Myb-related protein A (MYBL1), Homo sapiens

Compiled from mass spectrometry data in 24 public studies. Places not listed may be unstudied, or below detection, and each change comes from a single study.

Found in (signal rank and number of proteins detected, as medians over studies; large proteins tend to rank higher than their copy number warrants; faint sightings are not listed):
• skeletal muscle fibers: no. 1200 of 3200 (1 study)
• PANC-1 cells: no. 4200 of 8500 (2 studies, 4000 to 4300)
• fibroblasts (Homo sapiens with Murine respirovirus): no. 4200 of 7300 (1 study)
• fibroblasts: no. 4500 of 7300 (1 study)

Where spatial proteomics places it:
• nucleus: NCI-H1975 cells, NCI-H2009 cells, NCI-H727 cells
• nucleosol: HCC827 cells, MCF7 cells

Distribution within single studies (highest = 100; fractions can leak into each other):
• BT-549 cells 100, HCC1569 cells 68, MCF7 cells 50, LCC2 cells 50, down to SK-BR-3 cells 35
• HCC1143 cells 100, MDA-MB-157 cells 83, HCC38 cells 72, MCF7 cells 48, down to SUM149PT cells 36
• HCC1599 cells 100, BT-549 cells 66, HCC2157 cells 62, MDA-MB-231 cells 47, down to MDA-MB-453 cells 23
• ALL-SIL cells 100, KOPN-8 cells 78, MHH-CALL-2 cells 76, MHH-CALL-3 cells 67, down to PEER cells 21

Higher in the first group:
• miR-34a vs negative control siRNA [human HEK293T cells]: 1.5-fold (n=5)
• abasic-modified miR-34a vs negative control siRNA [human HEK293T cells]: 1.4-fold (n=5)
• narciclasine (24 h) vs DMSO [human HMC3 microglial cells]: 1.9-fold (n=3)
• 8 uM Bortezomib (4 h) vs untreated, proliferative cells [human IMR90 lung fibroblasts]: 1.9-fold (n=4)
• 8 uM Bortezomib (4 h) vs untreated, senescent cells [human IMR90 lung fibroblasts]: 2.4-fold (n=4)
• A-83-01 vs no inhibitor, both with TGFb [human LX2 hepatic stellate cells]: 1.6-fold (n=3)
• 5 uM brequinar (24 h) vs DMSO [human PaTu-8902 pancreatic cancer cells]: 1.3-fold (n=3)

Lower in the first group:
• gefitinib (48 h) vs untreated, both with BCL6 siRNA [human A431 epidermoid carcinoma cells]: 1.5-fold (n=3)
• Inflachromene (5 days) vs untreated [proliferative early-passage human IMR90 lung fibroblasts]: quantified only in untreated (n=3)
• serum starvation (0.01% FBS, 1 day) vs complete medium [proliferative early-passage human IMR90 lung fibroblasts]: quantified only in untreated (n=3)
• RMC-7977 (24 h) vs DMSO [human PANC-1 pancreatic cancer cells]: 1.7-fold (n=3)
• differentiation for 10 days vs undifferentiated, wild type [human SH-SY5Y neuroblastoma cells]: quantified only in WT undifferentiated (n=3)

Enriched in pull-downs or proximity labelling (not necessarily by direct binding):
• PLK1-3HA pull-down vs control pull-down [anti-HA pull-downs from human cultured cells arrested in mitosis with nocodazole and treated with BI-2536]: quantified only in PLK1-3HA (n=6)
• FOXA1-BioID vs GFP-BioID [streptavidin pull-downs of BioID fusions from human NCI-H660 cells]: quantified only in FOXA1 bait (n=3)
• FOXA2-BioID vs GFP-BioID [streptavidin pull-downs of BioID fusions from human NCI-H660 cells]: quantified only in FOXA2 bait (n=3)

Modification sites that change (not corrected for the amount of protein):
• K206 acetylation (P10243): MS-275 (3 µM, 24 h) vs untreated [human HAP1 cells]: 1.8-fold higher (n=3)
• K206 acetylation (P10243): HDAC2 knockout with catalytically inactive HDAC2 vs wild type [human HAP1 cells]: 2.1-fold higher (n=3)
• K621 acetylation (P10243): MS-275 (3 µM, 24 h) vs untreated [human HAP1 cells]: 2.3-fold higher (n=3)
• K621 acetylation (P10243): catalytically inactive HDAC2 transgene vs wild type [human HAP1 cells]: 2-fold higher (n=3)
• K621 acetylation (P10243): HDAC2 knockout with catalytically inactive HDAC2 vs wild type [human HAP1 cells]: 2.4-fold higher (n=3)
• S458 phosphorylation (P10243): vvDD-IL2 vaccinia virus infection vs mock [human PANC-1 pancreatic carcinoma cells]: 1.4-fold lower (n=4)
• S458 phosphorylation (P10243): DYRK1B-SFB overexpression (doxycycline, 36 h) vs DYRK1B control line [human RPE1 epithelial cells]: 1.4-fold lower (n=2)
• S458 phosphorylation (P10243): DYRK1A(WT)-SFB overexpression vs parental [human RPE-1 retinal pigment epithelial cells]: 4.4-fold lower (n=4)
• S458 phosphorylation (P10243): kinase-dead DYRK1A(K188R)-SFB vs wild-type DYRK1A-SFB overexpression [human RPE-1 retinal pigment epithelial cells]: 4.8-fold higher (n=4)
• S619 phosphorylation (P10243): vvDD-IL2 vaccinia virus infection vs mock [human PANC-1 pancreatic carcinoma cells]: 2-fold lower (n=4)
• T442 phosphorylation (P10243): vvDD-IL2 vaccinia virus infection vs mock [human PANC-1 pancreatic carcinoma cells]: 2.2-fold lower (n=4)
• T522 phosphorylation (P10243): vvDD-IL2 vaccinia virus infection vs mock [human PANC-1 pancreatic carcinoma cells]: 2-fold lower (n=4)
• T529 phosphorylation (P10243): vvDD-IL2 vaccinia virus infection vs mock [human PANC-1 pancreatic carcinoma cells]: 1.9-fold lower (n=4)
• T541 phosphorylation (P10243): vvDD-IL2 vaccinia virus infection vs mock [human PANC-1 pancreatic carcinoma cells]: 1.7-fold lower (n=4)
• T541 phosphorylation (P10243): copanlisib (24 h) vs vehicle control (24 h) [human pancreatic ductal adenocarcinoma cells]: 2.8-fold lower (n=3)
• T541 phosphorylation (P10243): copanlisib plus subasumstat (24 h) vs vehicle control (24 h) [human pancreatic ductal adenocarcinoma cells]: 2.1-fold lower (n=3)
• T555 phosphorylation (P10243): 10% serum (10 min) vs untreated [human BT-474 cells]: 3.1-fold lower (n=4)
• T555 and/or T557 phosphorylation (P10243): vvDD-IL2 vaccinia virus infection vs mock [human PANC-1 pancreatic carcinoma cells]: 1.9-fold lower (n=4)
• T557 phosphorylation (P10243): 10% serum (10 min) vs untreated [human BT-474 cells]: 3.2-fold lower (n=4)